**CGGBP1 (CGG triplet repeat-binding protein 1), Homo sapiens [Q9UFW8] (entries 1 to 289 of 578)**

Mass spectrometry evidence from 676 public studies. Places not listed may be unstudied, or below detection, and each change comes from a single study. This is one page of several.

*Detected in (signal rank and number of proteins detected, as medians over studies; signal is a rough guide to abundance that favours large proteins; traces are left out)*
- mobilized peripheral blood CD34+ cells; no. 760 of 8300 (1 study)
- iPSC-derived dopaminergic neurons; no. 1100 of 8800 (1 study)
- medulloblastoma tumor; no. 1100 of 8300 (1 study)
- Merkel cell carcinoma xenograft tumor (Homo sapiens with Mus musculus); no. 1300 of 11000 (1 study)
- neurons; no. 940 of 5800 (1 study)
- leukemic stem/progenitor cells; no. 1100 of 7800 (1 study)
- IMR-90 cells; no. 1200 of 7500 (1 study)
- HL-60 cells; no. 1000 of 5400 (3 studies, 840 to 4000)
- CD34+ hematopoietic stem/progenitor cells; no. 1200 of 7000 (1 study)
- double-positive cells; no. 1100 of 5800 (1 study)
- MAST109 cells; no. 1400 of 8700 (1 study)
- CD4+CCR6+ T cells; no. 1000 of 5000 (1 study)
- SEM cells; no. 1400 of 8100 (1 study)
- Mast97 cells; no. 1400 of 8700 (1 study)
- chronic lymphocytic leukemia cells; no. 960 of 3800 (3 studies, 850 to 1800)
- T-ALL cells; no. 1400 of 7500 (1 study)
- medulloblastoma; no. 1400 of 7700 (2 studies, 1100 to 1700)
- induced regulatory T cells; no. 960 of 3500 (1 study)
- naive T cells; no. 1200 of 5400 (1 study)
- B cells; no. 1100 of 4400 (2 studies, 1000 to 1200)
- memory T cells; no. 1200 of 5500 (1 study)
- KCNR cells; no. 1600 of 8700 (1 study)
- thymus; no. 950 of 3100 (1 study)
- cortical plate; no. 890 of 2600 (1 study)
- BEAS-2B cells; no. 1300 of 5200 (2 studies)
- neural progenitor cells; no. 1600 of 7300 (3 studies, 870 to 1800)
- CD4+ T cells; no. 1600 of 7700 (3 studies, 1600 to 1800)
- QBI-293 cells; no. 1600 of 7000 (1 study)
- soleus muscle; no. 1400 of 5800 (1 study)
- ventricular zone; no. 970 of 2600 (1 study)
- naive B cells; no. 1100 of 3300 (2 studies, 1100 to 1200)
- MelJuSo cells; no. 1600 of 6700 (1 study)
- activated CD4+ T cells; no. 1200 of 3400 (1 study)
- Ewing sarcoma cells; no. 1700 of 7300 (1 study)
- MOLT-4 cells; no. 1500 of 5600 (2 studies, 1400 to 1600)
- peripheral blood mononuclear cells; no. 1600 of 6100 (4 studies, 860 to 2400)
- SNU-387 cells; no. 1600 of 6300 (2 studies, 1500 to 1800)
- Flp-In T-REx 293 cells; no. 1900 of 8300 (1 study)
- prostate cancer cells; no. 2100 of 9600 (1 study)
- NCI-H23 cells; no. 1500 of 5400 (2 studies, 1000 to 2100)
- telencephalic organoids; no. 1600 of 5900 (1 study)
- Burkitt lymphoma tumor; no. 1500 of 4900 (1 study)
- MV4-11 cells; no. 1800 of 6700 (5 studies, 1500 to 3000)
- lung adenocarcinoma cells; no. 1800 of 7100 (2 studies, 1800 to 1900)
- CD8+ CAR-T cells; no. 1700 of 6400 (1 study)
- Jurkat cells; no. 1600 of 5600 (19 studies, middle half 1500 to 2000)
- AML blasts; no. 1700 of 5800 (2 studies, 1300 to 2100)
- A2780 cells; no. 1900 of 7300 (3 studies, 1900 to 2600)
- HEK293T cells (Homo sapiens with Severe acute respiratory syndrome coronavirus 2); no. 1600 of 5200 (1 study)
- hematopoietic stem cells; no. 1300 of 3500 (1 study)
- CD3+ T cells; no. 1300 of 3100 (1 study)
- spleen; no. 1300 of 3200 (1 study)
- NB1 cells; no. 2100 of 8300 (2 studies, 1800 to 2400)
- diffuse intrinsic pontine glioma cells; no. 1200 of 2600 (1 study)
- KBM-7 cells; no. 2100 of 7500 (1 study)
- RS4;11 cells; no. 1800 of 5800 (1 study)
- OCI-Ly1 cells; no. 2200 of 7900 (1 study)
- neutrophils; no. 1500 of 3800 (2 studies, 1200 to 1800)
- patient-derived glioblastoma cells; no. 1600 of 4100 (1 study)
- JeKo-1 cells; no. 1800 of 5500 (1 study)
- T24 cells; no. 2200 of 7700 (2 studies, 1700 to 2700)
- 143B cells; no. 1700 of 4500 (1 study)
- umbilical cord blood; no. 1200 of 2200 (1 study)
- AMO-1 cells; no. 1600 of 3900 (2 studies, 1500 to 1700)
- EA.hy926 cells; no. 2300 of 7900 (2 studies, 2100 to 2400)
- OCI cells; no. 1400 of 2900 (1 study)
- HSB-2 cells; no. 1500 of 3300 (1 study)
- fibroblasts (Homo sapiens with Human betaherpesvirus 5); no. 2100 of 6900 (1 study)
- PeTa cells; no. 1600 of 3700 (1 study)
- NCI-H660 cells; no. 2500 of 9500 (1 study)
- KM12 cells; no. 2100 of 6700 (1 study)
- AC16 cells; no. 2100 of 6500 (2 studies, 1700 to 2500)
- OMM2.5 cells; no. 1500 of 3400 (1 study)
- P12-ICHIKAWA cells; no. 1500 of 3300 (1 study)
- B-ALL cells; no. 1100 of 1800 (1 study)
- HEK293T cells; no. 2000 of 5600 (38 studies, middle half 1600 to 2600)
- iPSC-derived neurons; no. 2000 of 5700 (4 studies, 430 to 4900)
- SK-OV-3 cells; no. 1800 of 4400 (4 studies, 540 to 2300)
- VCaP cells; no. 2100 of 6300 (2 studies, 2000 to 2300)
- SK-N-BE(2) cells; no. 2200 of 6600 (2 studies, 2000 to 2300)
- WM239A cells; no. 2300 of 7200 (1 study)
- LNCaP AI cells; no. 2200 of 6700 (1 study)
- stem cell-derived cerebral organoids; no. 2000 of 5600 (1 study)
- teratoma; no. 1600 of 3400 (1 study)
- HAP1 cells; no. 2300 of 7100 (9 studies, middle half 2100 to 2800)
- SH-SY5Y cells; no. 2300 of 7500 (13 studies, middle half 1800 to 3000)
- BeWo b30 cells; no. 1700 of 4000 (1 study)
- breast; no. 2200 of 6600 (2 studies, 940 to 3500)
- iPSC-derived neural cells; no. 2500 of 8300 (1 study)
- granulosa cells; no. 2100 of 5700 (1 study)
- MM6 cells; no. 2100 of 5900 (1 study)
- pluripotent stem cell-derived neurons; no. 1800 of 4100 (1 study)
- Ramos cells; no. 2100 of 5500 (4 studies, 1600 to 3100)
- SW480 cells; no. 2300 of 6900 (7 studies, 1500 to 4000)
- astrocytes; no. 1400 of 2400 (1 study)
- SNU-C5 cells (Homo sapiens with Escherichia coli); no. 2700 of 9100 (1 study)
- frontal lobe; no. 1500 of 2900 (1 study)
- OPM-2 cells; no. 2500 of 8100 (1 study)
- embryonic stem cells; no. 2500 of 8100 (4 studies, 1600 to 4100)
- SKM-1 cells; no. 2200 of 6000 (1 study)
- SupT1 cells; no. 1300 of 2300 (1 study)
- SeAx cells; no. 1600 of 3500 (1 study)
- induced neurons; no. 2400 of 7600 (3 studies, 2100 to 2800)
- HFFF-TERT fibroblasts (Homo sapiens with human cytomegalovirus); no. 2100 of 5800 (1 study)
- VL-17A cells; no. 2200 of 6100 (1 study)
- prostate tumor orthograft (Homo sapiens with Mus musculus); no. 1600 of 3100 (1 study)
- SK-MEL-147 cells; no. 2500 of 8000 (1 study)
- 451Lu cells; no. 1800 of 4000 (1 study)
- Flp-In 293 cells; no. 2500 of 7700 (1 study)
- WaGa cells (Homo sapiens with Merkel cell polyomavirus); no. 1800 of 4200 (1 study)
- iPSC-derived cardiomyocytes; no. 2200 of 6200 (3 studies, 1900 to 3900)
- NALM-6 cells; no. 2600 of 8100 (1 study)
- SNU-C5 cells; no. 2600 of 8000 (1 study)
- OCI-AML3 cells; no. 2100 of 5200 (2 studies, 1500 to 2600)
- regulatory T cells; no. 1600 of 3100 (1 study)
- TEX cells; no. 2400 of 6800 (1 study)
- U937 cells; no. 2100 of 5400 (6 studies, 1800 to 2500)
- OMM2.3 cells; no. 1700 of 3300 (1 study)
- LN-229 cells; no. 1600 of 2900 (1 study)
- UM-UC-3 cells; no. 2100 of 5200 (1 study)
- MFM223 and MDA-MB-231 cells; no. 2400 of 6900 (1 study)
- hTERT RPE-1 cells; no. 2600 of 7800 (2 studies, 2400 to 2800)
- ALL-SIL cells; no. 1700 of 3300 (1 study)
- embryoid bodies; no. 2500 of 7200 (1 study)
- CaOV3 cells; no. 2100 of 5000 (1 study)
- Huh7 cells (Homo sapiens with SARS coronavirus); no. 2400 of 6500 (1 study)
- T cells; no. 1900 of 4000 (7 studies, 1100 to 2600)
- NIH:OVCAR-3 cells; no. 2100 of 4900 (1 study)
- conventional CD4+ T cells; no. 1600 of 3000 (1 study)
- LS180 cells; no. 3100 of 11000 (1 study)
- HEK293 cells; no. 2500 of 6800 (36 studies, middle half 2000 to 3100)
- OCI-AML2 cells; no. 2200 of 5200 (2 studies, 1800 to 2500)
- MOLM-13 cells; no. 2300 of 5800 (3 studies, 800 to 2900)
- PL-21 cells; no. 2300 of 5700 (1 study)
- MD55A3 cells; no. 2600 of 7700 (1 study)
- THP-1 cells; no. 2300 of 5900 (12 studies, middle half 2000 to 2800)
- HLE-B3 cells; no. 2100 of 4600 (1 study)
- peripheral blood leukocytes; no. 1900 of 4100 (1 study)
- neuroblastoma cells; no. 1900 of 3800 (1 study)
- PEER cells; no. 1800 of 3400 (1 study)
- EOL-1 cells; no. 2300 of 5900 (1 study)
- skin fibroblasts; no. 2600 of 7300 (2 studies, 1600 to 3700)
- OVCAR-3 cells; no. 2900 of 8700 (2 studies, 2200 to 3500)
- iPSC-derived midbrain dopaminergic neurons; no. 2500 of 6800 (2 studies, 1100 to 4000)
- MM.1S cells; no. 2300 of 5600 (8 studies, middle half 2200 to 2600)
- MCF-7 cells; no. 2500 of 6400 (19 studies, middle half 2300 to 2900)
- glioma stem cells; no. 2900 of 8500 (2 studies, 2700 to 3000)
- A549 cells (Homo sapiens with Influenza A virus); no. 2900 of 8600 (3 studies, 2300 to 3500)
- Kasumi-1 cells; no. 2100 of 4500 (3 studies, 850 to 2600)
- hESC-derived organoids; no. 2600 of 7200 (1 study)
- iPSC-derived cardiac cells; no. 2600 of 6800 (1 study)
- U2OS cells; no. 2600 of 6700 (12 studies, middle half 1700 to 2800)
- DU145 cells; no. 2500 of 6200 (2 studies, 2300 to 2600)
- RPMI-8226 cells; no. 2500 of 6200 (2 studies, 1900 to 3100)
- ES-2 cells; no. 2200 of 4800 (1 study)
- Huh7 cells (Homo sapiens with MERS coronavirus); no. 2600 of 6900 (1 study)
- induced pluripotent stem cells; no. 2800 of 7800 (10 studies, middle half 2600 to 3300)
- bone marrow plasma cells; no. 2200 of 4900 (2 studies, 1900 to 2600)
- ME-1 cells; no. 2400 of 5800 (1 study)
- peripheral blood leukemia cells; no. 2400 of 5600 (3 studies, 2300 to 2500)
- brain microvascular endothelial cells; no. 2600 of 6300 (2 studies, 1600 to 3500)
- DAOY cells; no. 2500 of 5900 (2 studies, 1700 to 3300)
- 22Rv1 cells; no. 2300 of 5100 (8 studies, middle half 1500 to 2900)
- tonsil; no. 2300 of 5000 (1 study)
- SK-N-BE(2)-C cells; no. 2200 of 4700 (1 study)
- AML cells; no. 2500 of 5800 (4 studies, 1200 to 3900)
- LM2 cells; no. 2800 of 7400 (1 study)
- neural stem cells; no. 3000 of 8400 (2 studies, 2000 to 4000)
- D283 Med cells; no. 3200 of 9600 (1 study)
- U1 cells (Homo sapiens with Human immunodeficiency virus 1); no. 2600 of 6400 (1 study)
- A549-hACE2 cells; no. 2700 of 6700 (1 study)
- vertebra bone marrow; no. 2400 of 5400 (1 study)
- peripheral blood AML blasts; no. 2500 of 5500 (1 study)
- AC16 cells (Homo sapiens with Severe acute respiratory syndrome coronavirus 2); no. 2200 of 4400 (1 study)
- HEK293 Flp-In cells; no. 3000 of 8400 (1 study)
- monocytes; no. 2100 of 3900 (1 study)
- UT-7 cells; no. 2600 of 5900 (1 study)
- SET-2 cells; no. 2600 of 5900 (1 study)
- colorectal tumor; no. 3000 of 8000 (2 studies, 1000 to 5000)
- RC-K8 cells; no. 3000 of 7800 (1 study)
- HPB-ALL cells; no. 1900 of 3200 (1 study)
- LOUCY cells; no. 2000 of 3600 (1 study)
- HUVEC; no. 3100 of 8500 (3 studies, 2800 to 3300)
- U-87 MG cells; no. 3000 of 7900 (2 studies, 2800 to 3200)
- SK-N-BE(2) cells (Homo sapiens with Human alphaherpesvirus 3); no. 2500 of 5600 (1 study)
- LP-1 cells; no. 3100 of 8100 (1 study)
- CD34+ bone marrow cells; no. 2200 of 4100 (1 study)
- HT-1080 cells; no. 2800 of 6600 (4 studies, 1100 to 5000)
- A549-hACE2 cells (Homo sapiens with Severe acute respiratory syndrome coronavirus 2); no. 2800 of 6700 (1 study)
- mesangial cells; no. 2800 of 6800 (1 study)
- lentoid bodies; no. 3200 of 8700 (1 study)
- CD8+ T cells; no. 1800 of 2600 (1 study)
- LUHMES cells; no. 2400 of 4700 (2 studies, 1900 to 2800)
- BLM cells; no. 3000 of 7700 (1 study)
- fibroblasts; no. 2900 of 7300 (3 studies, 2800 to 4800)
- pancreas; no. 2700 of 6200 (3 studies, 2500 to 4200)
- MOLT-16 cells; no. 2000 of 3400 (1 study)
- MDA-MB-231-LM2 cells; no. 2600 of 5600 (1 study)
- skin tumor; no. 2800 of 6500 (1 study)
- kidney organoids; no. 2200 of 3800 (2 studies, 1800 to 2500)
- KG-1a cells; no. 2700 of 6000 (1 study)
- Ishikawa cells; no. 2600 of 5400 (2 studies, 2400 to 2700)
- ovarian clear cell carcinoma cells; no. 2700 of 6100 (1 study)
- SK-MEL-2 cells; no. 2900 of 6600 (1 study)
- SIG-M5 cells; no. 2700 of 5800 (1 study)
- low-density neutrophils; no. 2000 of 3200 (1 study)
- ML-2 cells; no. 2700 of 5800 (1 study)
- melanoma; no. 3000 of 7300 (3 studies, 1600 to 3100)
- pancreatic cancer cells; no. 2800 of 6300 (3 studies, 2200 to 3500)
- BT-549 cells; no. 3000 of 7000 (3 studies, 2900 to 3600)
- HEL92.1.7 cells; no. 2700 of 5800 (1 study)
- cancer cell lines; no. 3000 of 7300 (1 study)
- blood neutrophils; no. 2300 of 4000 (6 studies, 1500 to 3000)
- KARPAS-45 cells; no. 2100 of 3400 (1 study)
- colon; no. 2400 of 4400 (3 studies, 2100 to 4100)
- giant cell tumor of bone cells; no. 3000 of 7000 (1 study)
- iPSC-derived podocytes; no. 2100 of 3400 (1 study)
- BE(2)-C cells; no. 3100 of 7400 (1 study)
- HMy2.C1R cells; no. 3200 of 7700 (1 study)
- oral squamous cell carcinoma; no. 2400 of 4600 (1 study)
- mesenchymal stem cells; no. 3000 of 6900 (2 studies, 2500 to 3500)
- prostate cancer organoids; no. 3000 of 7100 (1 study)
- HEL cells; no. 2700 of 5500 (1 study)
- LX-2 cells; no. 3100 of 7300 (2 studies, 2000 to 4200)
- KG-1 cells; no. 2800 of 6000 (1 study)
- NB4 cells; no. 2800 of 6000 (1 study)
- Huh7 cells; no. 3100 of 7400 (9 studies, middle half 2200 to 4000)
- pluripotent stem cells; no. 2700 of 5600 (1 study)
- A549 cells (Homo sapiens with Simian adenovirus Y25 with Severe acute respiratory syndrome coronavirus 2); no. 2900 of 6400 (1 study)
- EGI-1 cells; no. 2800 of 5800 (1 study)
- stem cell-derived islets; no. 2500 of 4700 (1 study)
- acute myeloid leukemia cells; no. 2400 of 4300 (1 study)
- brain organoids (Homo sapiens with Oropouche virus); no. 2700 of 5200 (1 study)
- LS1034 cells; no. 3300 of 7900 (1 study)
- SK-N-SH cells (Homo sapiens with Severe acute respiratory syndrome coronavirus 2); no. 2500 of 4600 (1 study)
- brain endothelial cells; no. 3500 of 8500 (1 study)
- HMC3 cells; no. 3400 of 8100 (2 studies, 3100 to 3700)
- KM12C cells; no. 3100 of 6800 (1 study)
- NCI-H292 cells; no. 2900 of 6000 (1 study)
- RKO cells; no. 3000 of 6500 (6 studies, 1700 to 4300)
- 1321N1 cells; no. 3900 of 11000 (1 study)
- JJN-3 cells; no. 3500 of 8400 (1 study)
- 293T cells; no. 3300 of 7600 (1 study)
- C-28/I2 cells; no. 2300 of 3800 (1 study)
- A549 cells; no. 3200 of 7100 (18 studies, middle half 2800 to 3700)
- HPAC cells; no. 3000 of 6100 (1 study)
- Mono-Mac-6 cells; no. 2900 of 6000 (1 study)
- A549-ACE2 cells (Homo sapiens with Severe acute respiratory syndrome coronavirus 2); no. 2900 of 5700 (3 studies, 2600 to 3400)
- NCI-H1975 cells; no. 3400 of 7900 (1 study)
- OECM-1 cells; no. 3100 of 6700 (1 study)
- articular chondrocytes; no. 3200 of 7200 (1 study)
- JHOC-5 cells; no. 3200 of 6900 (2 studies, 2400 to 4000)
- aortic endothelial cells; no. 3500 of 8600 (1 study)
- pericytes (Homo sapiens with Severe acute respiratory syndrome coronavirus 2); no. 3100 of 6500 (1 study)
- A375 cells; no. 3000 of 6200 (10 studies, middle half 2400 to 3400)
- colon organoids; no. 3300 of 7500 (1 study)
- SK-MEL-28 cells; no. 4000 of 11000 (1 study)
- K029A cells; no. 3100 of 6600 (1 study)
- IGROV1 cells; no. 2800 of 5200 (1 study)
- 293T cells (Homo sapiens with Severe acute respiratory syndrome coronavirus 2); no. 3400 of 7600 (1 study)
- NT2-D1 cells; no. 2700 of 4800 (1 study)
- breast tumor; no. 2900 of 5800 (2 studies, 2500 to 3400)
- NLF cells; no. 2300 of 3600 (1 study)
- BT-474 cells; no. 3000 of 6100 (3 studies, 1600 to 3300)
- MDA-MB-231 cells; no. 3000 of 5800 (18 studies, middle half 2100 to 3500)
- A549-ACE2 cells; no. 2900 of 5700 (3 studies, 2600 to 3000)
- TIG-3 cells; no. 3200 of 6700 (1 study)
- LPS141 cells; no. 3200 of 6600 (1 study)
- 1BR3-hTERT cells; no. 3400 of 7400 (1 study)
- HFFF-TERT fibroblasts; no. 3300 of 6900 (2 studies, 3100 to 3500)
- H441 cells; no. 3500 of 7700 (2 studies, 3000 to 3900)
- HSMM-C3 cells; no. 2500 of 4100 (1 study)
- luminal progenitor cells; no. 3000 of 5800 (1 study)
- HFFF-TERT fibroblasts (Homo sapiens with Vaccinia virus); no. 3300 of 6900 (2 studies, 3000 to 3600)
- iPSC-derived midbrain progenitor cells; no. 3200 of 6700 (1 study)
- RPTEC/TERT1 cells; no. 2500 of 4000 (1 study)
- pericytes (Homo sapiens with Human immunodeficiency virus 1 with Severe acute respiratory syndrome coronavirus 2); no. 3200 of 6500 (1 study)
- KMS-34 cells; no. 2700 of 4700 (1 study)
- CD4+ CAR-T cells; no. 2800 of 5100 (1 study)
- A549 cells (Homo sapiens with Severe acute respiratory syndrome coronavirus 2); no. 3100 of 6000 (2 studies, 2900 to 3200)
- SW620 cells; no. 3300 of 6800 (3 studies, 2000 to 3600)
- MEG-01 cells; no. 3400 of 7300 (2 studies, 3100 to 3800)
- imBMEP-A cells; no. 2400 of 3500 (1 study)
- Huh7 xenograft tumor (Homo sapiens with Mus musculus); no. 2700 of 4400 (1 study)
- DLD-1 cells; no. 3800 of 8900 (3 studies, 2900 to 3900)
- GAMG cells; no. 3500 of 7400 (1 study)
- OCI-AML5 cells; no. 3100 of 5900 (1 study)
- SiHa cells (Homo sapiens with Human papillomavirus type 16); no. 2500 of 3900 (1 study)
- MKL-1 cells (Homo sapiens with Merkel cell polyomavirus); no. 2500 of 3900 (1 study)